**DLGAP5 (DLG associated protein 5) in Sus scrofa [A0A4X1W7R2]**

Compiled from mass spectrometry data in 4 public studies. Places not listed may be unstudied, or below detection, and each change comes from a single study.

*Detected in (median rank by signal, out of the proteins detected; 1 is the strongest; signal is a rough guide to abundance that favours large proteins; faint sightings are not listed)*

- blood plasma — rank 340 of 1000 (1 study)
- oocytes — rank 810 of 1700 (1 study)
- anterior pituitary cells — rank 3900 of 6400 (1 study)
- pancreatic ductal organoids — rank 5700 of 8300 (1 study)